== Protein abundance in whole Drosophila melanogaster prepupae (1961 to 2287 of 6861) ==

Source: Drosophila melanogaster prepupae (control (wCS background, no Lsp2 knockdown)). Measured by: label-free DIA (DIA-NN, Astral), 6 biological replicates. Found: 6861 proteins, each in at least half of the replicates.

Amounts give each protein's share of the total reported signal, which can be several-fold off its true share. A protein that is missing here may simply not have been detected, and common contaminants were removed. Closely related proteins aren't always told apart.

rank	symbol	protein_name	abundance (ppm)
1961	cer	Crammer	44
1962	l(2)k09913	Lethal (2) k09913, isoform F	44
1963	mRpL17	Large ribosomal subunit protein bL17m	44
1964	Cht7	Chitinase 7	44
1965	Dmel\CG9257	Malectin domain-containing protein	44
1966	lic	mitogen-activated protein kinase kinase	44
1967	Dmel\CG14275	GEO08095p1	44
1968	BcDNA.GH02384	BcDNA.GH02384	44
1969	Kdm5	Lysine-specific demethylase 5	44
1970	CG8054	GH23453p	43
1971	Trabd	RE12073p	43
1972	arm	Armadillo segment polarity protein	43
1973	Idgf1	Chitinase-like protein Idgf1	43
1974	Sec6	Exocyst complex component 3	43
1975	Dbp80	DEAD-box helicase Dbp80	43
1976	HDAC6	Histone deacetylase 6, isoform G	43
1977	SKI3	LP07472p	43
1978	mRpS22	GH07821p	43
1979	tmod	FI20012p1	43
1980	ClpX	Caseinolytic protease chaperone subunit, isoform C	43
1981	Nup62	Nuclear pore glycoprotein p62	43
1982	Nepl15	FI07649p	43
1983	Uba2	SUMO-activating enzyme subunit	43
1984	sw	Cytoplasmic dynein 1 intermediate chain	43
1985	Hrs	Hepatocyte growth factor-regulated tyrosine kinase substrate	43
1986	Edc3	Enhancer of mRNA-decapping protein 3	43
1987	SkpA	GEO01111p1	43
1988	P5cr	Pyrroline-5-carboxylate reductase	43
1989	TwdlO	RT02919p	43
1990	Syx7	LD23667p	42
1991	Dmel\CG8003	LD35289p	42
1992	kune	Kune-kune	42
1993	Sdc	Syndecan	42
1994	Dmel\CG5597	GH04238p	42
1995	Dmel\CG31195	MIP05539p	42
1996	Dmel\CG42376	GH09380p1	42
1997	Dmel\CG13893	RE68566p	42
1998	Sac1	Phosphatidylinositol-3-phosphatase SAC1	42
1999	blp	Mitochondrial import inner membrane translocase subunit Tim16	42
2000	veli	Protein lin-7 homolog	42
2001	p8	RH17958p	42
2002	Vps26	Vacuolar protein sorting-associated protein 26	42
2003	jagn	Protein jagunal	42
2004	Mpped	Calcineurin-like phosphoesterase domain-containing protein	42
2005	Dmel\CG4849	116 kDa U5 small nuclear ribonucleoprotein component	42
2006	Rme-8	Receptor mediated endocytosis 8, isoform B	42
2007	pst	GH06117p	42
2008	Bet1	Blocked early in transport 1, isoform A	42
2009	Taf8	Transcription initiation factor TFIID subunit 8	42
2010	CkIIbeta	Casein kinase II subunit beta	42
2011	M7BP	Myosin-7a binding protein, isoform M	42
2012	fand	Pre-mRNA-splicing factor syf1 homolog	42
2013	Lpin	phosphatidate phosphatase	42
2014	Dmel\CG16812	LD36945p	42
2015	dre4	FACT complex subunit spt16	42
2016	Prp8	Pre-mRNA processing factor 8	42
2017	gek	Serine/threonine-protein kinase Genghis Khan	42
2018	mRpS10	Small ribosomal subunit protein uS10m	42
2019	mle	Dosage compensation regulator mle	42
2020	Dmel\CG17219	protein-histidine N-methyltransferase	42
2021	CG12816	TBC1 domain family member 30	41
2022	Dmel\CG33966	CRAL-TRIO domain-containing protein	41
2023	Tmf	FI19713p1	41
2024	RpL37A	Large ribosomal subunit protein eL43	41
2025	Tret1	Trehalose transporter 1	41
2026	Dmel\CG4021	K Homology domain-containing protein	41
2027	Tsp	Thrombospondin, isoform A	41
2028	RhoGAP15B	Rho GTPase activating protein at 15B, isoform B	41
2029	botv	Exostosin-3	41
2030	Dmel\CG11241	Alanine--glyoxylate aminotransferase 2, mitochondrial	41
2031	eIF6	Eukaryotic translation initiation factor 6	41
2032	Dmel\CG12926	FI02944p	41
2033	Dmel\CG32603	RE22786p	41
2034	Surf4	Surfeit locus protein 4 homolog	41
2035	Dmel\CG14285	Uncharacterized protein	41
2036	FeCh	Ferrochelatase, mitochondrial	41
2037	Pfrx	6-phosphofructo 2-kinase/fructose 2,6-bisphosphatase long form	41
2038	cN-IIIB	7-methylguanosine phosphate-specific 5'-nucleotidase	41
2039	GMF	Glia maturation factor	41
2040	Sirt2	NAD-dependent protein deacetylase Sirt2	41
2041	GM130	Golgi matrix protein 130 kD	41
2042	Pex14	Peroxisomal membrane protein PEX14	41
2043	Ant2	ADP/ATP translocase	41
2044	Rab32	Rab32, isoform B	41
2045	10737	Uncharacterized protein, isoform O	41
2046	CG18479	protein-tyrosine-phosphatase	41
2047	Yod1	Ubiquitin thioesterase Otu1	41
2048	Dmel\CG5853	FI22810p1	40
2049	Bruce	BIR repeat containing ubiquitin-conjugating enzyme, isoform B	40
2050	Dmel\CG9330	ATP-binding cassette sub-family F member 3	40
2051	mRpL44	Large ribosomal subunit protein mL44	40
2052	Itpr	Inositol 1,4,5-trisphosphate receptor	40
2053	AOX3	Aldehyde oxidase 3, isoform A	40
2054	Rab35	LD21953p	40
2055	SMC2	Structural maintenance of chromosomes protein	40
2056	CG32795	Transmembrane protein 120 homolog	40
2057	Dmel\CG5618	LP10922p	40
2058	cg9346	U2 snRNP-associated SURP motif-containing protein	40
2059	peo	Protein pendolino	40
2060	Dmel\CG8128	FI03680p	40
2061	Dmel\CG14823	lysozyme	40
2062	Ndf	Cytokine-like nuclear factor N-PAC	40
2063	exu	Maternal protein exuperantia	40
2064	Adgf-D	adenosine deaminase	40
2065	Slmap	Sarcolemmal membrane-associated protein	40
2066	Pp1alpha-96A	Serine/threonine-protein phosphatase alpha-1 isoform	40
2067	Pex3	Peroxisomal assembly protein PEX3	40
2068	Arpc4	Actin-related protein 2/3 complex subunit 4	40
2069	DhpD	Guanine deaminase	40
2070	Swim	RE01730p	40
2071	Lamtor3	Ragulator complex protein LAMTOR3 homolog	40
2072	Gs1l	Probable pseudouridine-5'-phosphatase	40
2073	Cht6	Chitinase 6, isoform C	40
2074	dod	Putative peptidyl-prolyl cis-trans isomerase dodo	40
2075	Polr3A	DNA-directed RNA polymerase subunit	40
2076	nmd	GH08677p	40
2077	Chro	Chromator, isoform A	40
2078	l(2)37Cb	RNA helicase	40
2079	Dmel\CG7460	Uncharacterized protein, isoform B	40
2080	mindy3	Ubiquitin carboxyl-terminal hydrolase MINDY-3 homolog	40
2081	Sf3b2	LD45152p	40
2082	Ama	Protein amalgam	39
2083	trol	Terribly reduced optic lobes, isoform BC	39
2084	Dmel\CG10353	Anoctamin	39
2085	Usp1	BcDNA.LD22910	39
2086	CG42460-RA	MIP14151p	39
2087	Dmel\CG8728	Mitochondrial-processing peptidase subunit alpha	39
2088	ArfGAP3	ADP-ribosylation factor GTPase activating protein 3, isoform H	39
2089	mRpS33	Small ribosomal subunit protein mS33	39
2090	Snx27	LD13361p	39
2091	Ssrp	FACT complex subunit Ssrp1	39
2092	gro	Protein groucho	39
2093	Nup54	Probable nucleoporin Nup54	39
2094	CG9132	NECAP-like protein CG9132	39
2095	Cul2	Cullin 2, isoform A	39
2096	Kdsr	3-dehydrosphinganine reductase	39
2097	PRL-1	PRL-1 phosphatase	39
2098	salt	FI19428p1	39
2099	TfIIFbeta	General transcription factor IIF subunit 2	39
2100	Adk2	Adenosine kinase	39
2101	Dmel\CG8066	GEO08281p1	39
2102	NimB3	GEO11169p1	39
2103	Dmel\CG1309	GH07444p	39
2104	LRP1	LDL receptor protein 1, isoform F	39
2105	Dmel\CG9784	Uncharacterized protein, isoform C	39
2106	Med	Mothers against decapentaplegic homolog	39
2107	Pen	Importin subunit alpha	39
2108	Idgf5	Chitinase-like protein Idgf5	39
2109	fray	non-specific serine/threonine protein kinase	39
2110	CG11005	LD44221p	39
2111	Cpr97Ea	Cuticular protein 97Ea, isoform B	39
2112	Dmel\CG7523	Transmembrane protein 192	39
2113	swm	Zinc finger protein swm	39
2114	Pp2B-14D	Serine/threonine-protein phosphatase 2B catalytic subunit 2	39
2115	Dmel\CG11737	RE12402p	39
2116	Sec71	LD29171p	39
2117	EndoA	Endophilin-A	39
2118	BEAF-32	Boundary element associated factor	39
2119	Cul3	Cullin 3, isoform F	39
2120	Jasper	JIL-1 anchoring and stabilizing protein, isoform A	39
2121	Bcat	Branched-chain-amino-acid aminotransferase	38
2122	CG9393	Metaxin-1 homolog	38
2123	Ac76E	Adenylate cyclase type 2	38
2124	sn	Protein singed	38
2125	Dm_3R:88623	FI16806p1	38
2126	Elp2	Elongator complex protein 2	38
2127	Tnpo	Transportin-1	38
2128	Nepl3	LD31822p	38
2129	mbo	Nuclear pore complex protein Nup88	38
2130	Tim10	Mitochondrial import inner membrane translocase subunit Tim10	38
2131	Dmel\CG6834	FI23918p1	38
2132	Sf3a1	Splicing factor 3A subunit 1	38
2133	caps	Capricious, isoform E	38
2134	SPH97	Peptidase S1 domain-containing protein	38
2135	anon-WO0172774.52	RH33377p	38
2136	AGO1	Argonaute-1, isoform A	38
2137	Dmel\CG1703	ATP-binding cassette sub-family F member 1	38
2138	CSN3	COP9 signalosome complex subunit 3	38
2139	yellow-d2	Bee-milk protein	38
2140	Dmel\CG3270	FAD-dependent oxidoreductase domain-containing protein 1	38
2141	MTA1-like	Metastasis associated 1-like, isoform D	38
2142	Swip-1	EF-hand domain-containing protein D2 homolog	38
2143	Ars2	Serrate RNA effector molecule homolog	38
2144	Taf4	TBP-associated factor 4, isoform E	38
2145	BcDNA:GH09358	Uncharacterized protein, isoform D	38
2146	Rpe	Ribulose-phosphate 3-epimerase	38
2147	Cpr64Ad	Cuticular protein 64Ad	38
2148	Dmel\CG2269	Uncharacterized protein, isoform B	38
2149	Nfs1	Cysteine desulfurase, mitochondrial	38
2150	Mcm3	DNA replication licensing factor Mcm3	38
2151	Dmel\CG4593	Coiled-coil domain-containing protein 25	38
2152	EMC8-9	ER membrane protein complex subunit 8/9 homolog	38
2153	Pld3	GM01519p	38
2154	eIF5B	Eukaryotic translation initiation factor 5B	37
2155	Gpat4	Glycerol-3-phosphate acyltransferase 4, isoform D	37
2156	Dmel\CG14445	Uncharacterized protein, isoform C	37
2157	UbcE2M	Nedd8-conjugating enzyme UbcE2M	37
2158	egl	Egalitarian, isoform B	37
2159	Coa7	Cytochrome c oxidase assembly factor 7 homolog	37
2160	Smg5	LD36341p	37
2161	MAP1B	Methionine aminopeptidase	37
2162	dHYPK	GEO07882p1	37
2163	Arms	Ankyrin repeat-rich membrane spanning, isoform U	37
2164	anon-WO0140519.73	CG7953 protein	37
2165	CG32920	RE23139p1	37
2166	alpha-Cat	Catenin alpha	37
2167	Plod	Procollagen-lysine,2-oxoglutarate 5-dioxygenase	37
2168	dl	Embryonic polarity protein dorsal	37
2169	ksh	Protein kish	37
2170	Rbcn-3B	Rabconnectin-3B, isoform A	37
2171	mRpL1	Large ribosomal subunit protein uL1m	37
2172	MP1	Melanization protease 1	37
2173	speck	Arylalkylamine N-acetyltransferase 1	37
2174	alpha-Est2	Alpha-Esterase-2, isoform A	37
2175	Pmi	Transmembrane protein 11 homolog, mitochondrial	37
2176	Trs31	Trafficking protein particle complex subunit 5	37
2177	CG5839	Aminopeptidase	37
2178	CG2640	GH28833p	37
2179	Cals	Calsyntenin-1	37
2180	CC4	LD36501p	37
2181	Dmel\CG7646	Uncharacterized protein, isoform A	37
2182	Dmel\CG7632	SD17025p	37
2183	Cyt-b5-r	Cytochrome b5-related protein	37
2184	LP05416	CG7916 protein	37
2185	CG4646	UPF0587 protein CG4646	37
2186	sni	LD36273p	37
2187	Pkc53E	Protein kinase C, brain isozyme	37
2188	Ude	Uracil-DNA degrading factor, isoform B	37
2189	CG8202	VPS35 endosomal protein sorting factor-like	37
2190	Dmel\CG33493	Uncharacterized protein, isoform B	36
2191	MESR6	Misexpression suppressor of ras 6, isoform B	36
2192	eIF2Bepsilon	Translation initiation factor eIF2B subunit epsilon	36
2193	AOX1	Aldehyde oxidase 1	36
2194	Mcm5	DNA replication licensing factor Mcm5	36
2195	Epg5	Ectopic P granules protein 5 homolog	36
2196	Btnd	Biotinidase	36
2197	velo	LD13895p	36
2198	Dmel\CG2931	RNA-binding protein 42	36
2199	Urm1	Ubiquitin-related modifier 1 homolog	36
2200	mRpL16	Large ribosomal subunit protein uL16m	36
2201	Etl1	SWI/SNF-related matrix-associated actin-dependent regulator of chromatin subfamily A containing DEAD/H box 1 homolog	36
2202	Dmel\CG5934	GEO08385p1	36
2203	crn	Protein crooked neck	36
2204	Dmel\CG9259	IP12580p1	36
2205	hll	Long-chain-fatty-acid--CoA ligase heimdall	36
2206	CG8446-RE	FI15274p1	36
2207	GckIII	non-specific serine/threonine protein kinase	36
2208	Ptcd3	Small ribosomal subunit protein mS39	36
2209	EMC4	ER membrane protein complex subunit 4	36
2210	Sou	GH10162p	36
2211	eIF2Bbeta	Translation initiation factor eIF2B subunit beta	36
2212	Nnp-1	Ribosomal RNA processing protein 1 homolog	36
2213	Ifrd1	Interferon-related developmental regulator 1	36
2214	CT10168	GH05102p	36
2215	Dmel\CG4914	LP11612p	36
2216	beta-Man	beta-mannosidase	36
2217	waw	Translation factor waclaw, mitochondrial	36
2218	Fpgs1	Folylpolyglutamate synthase	36
2219	gammaSnap1	Gamma-soluble NSF attachment protein	36
2220	mtm	Phosphatidylinositol-3,5-bisphosphate 3-phosphatase	36
2221	Adar	Adenosine deaminase acting on RNA, isoform Q	36
2222	Pal1	peptidylamidoglycolate lyase	36
2223	Golgin97	Centrosomin's beautiful sister, isoform B	36
2224	Dmel\CG1620	Uncharacterized protein, isoform A	35
2225	Arp3	Actin-related protein 3	35
2226	tex	FI07663p	35
2227	Stat92E	Signal transducer and activator of transcription	35
2228	CG10500	RE05944p	35
2229	Dmel\CG11882	FI15955p1	35
2230	Tmlh	Trimethyllysine dioxygenase, mitochondrial	35
2231	Spn43Aa	Serpin 43Aa	35
2232	anon-35F/36A	NIF3-like protein 1	35
2233	Ccm3	Cerebral cavernous malformation 3	35
2234	Glug	Uncharacterized protein, isoform A	35
2235	Otud6	ubiquitinyl hydrolase 1	35
2236	ZAP3	ZAP3, isoform E	35
2237	alpha-Est1	Alpha-Esterase-1	35
2238	Phm	Peptidylglycine alpha-hydroxylating monooxygenase	35
2239	dia	Protein diaphanous	35
2240	mmy	UDP-N-acetylglucosamine diphosphorylase	35
2241	qsm	GH08941p	35
2242	Tsf2	Transferrin 2	35
2243	Tsp96F	Tetraspanin	35
2244	pain	Transient receptor potential cation channel protein painless	35
2245	Dmel\CG3246	FI04421p	35
2246	east	EG:133E12.4 protein	35
2247	Dmel\CG17211	VWFC domain-containing protein	35
2248	PlexA	Plexin A, isoform A	35
2249	APC10	Anaphase-promoting complex subunit 10	35
2250	Cpr47Eb	Cuticular protein 47Eb	35
2251	Dmel\CG7556	GH07340p	35
2252	Liprin-alpha	Liprin-alpha, isoform E	35
2253	Nt5a	5' nucleotidase A, isoform A	35
2254	Tom6	GEO13367p1	35
2255	QC	Glutaminyl-peptide cyclotransferase	35
2256	Alp1	alkaline phosphatase	35
2257	alph	Alphabet, isoform A	35
2258	Dna2	DNA replication ATP-dependent helicase/nuclease	35
2259	CG4968	Ubiquitin thioesterase otubain-like	35
2260	mRpS23	Mitochondrial ribosomal protein S23	35
2261	cbc	Protein CLP1 homolog	35
2262	Ppox	Protoporphyrinogen oxidase	35
2263	hfp	Poly(U)-binding-splicing factor hfp	35
2264	mdcds_8484	Serine/threonine-protein kinase 11-interacting protein	35
2265	Ddrgk1	DDRGK domain-containing protein 1	35
2266	hob	Protein hobbit	35
2267	ox	Cytochrome b-c1 complex subunit 9	35
2268	pit	Probable ATP-dependent RNA helicase pitchoune	35
2269	Dmel\CG6299	RH52220p	35
2270	cyp33	Peptidyl-prolyl cis-trans isomerase E	35
2271	frj	Membrane-bound acylglycerophosphatidylinositol O-acyltransferase frj	34
2272	Acbp1	Acyl-CoA binding protein 1, isoform A	34
2273	unk	RING finger protein unkempt	34
2274	capu	Cappuccino, isoform E	34
2275	Dmel\CG30339	RE54230p	34
2276	tn	GH06739p	34
2277	EP(3)3622	LD45603p	34
2278	Nep6	FI12805p	34
2279	Dmel\CG31098	CHK kinase-like domain-containing protein	34
2280	Spt5	Transcription elongation factor SPT5	34
2281	AGO2	Protein argonaute-2	34
2282	Dmel\CG33235	Uncharacterized protein	34
2283	anon-WO0172774.118	LD21662p	34
2284	mRpL37	Large ribosomal subunit protein mL37	34
2285	Oadh	Probable 2-oxoadipate dehydrogenase complex component E1 homolog	34
2286	Rok	Rho-associated protein kinase	34
2287	SmD1	Probable small nuclear ribonucleoprotein Sm D1	34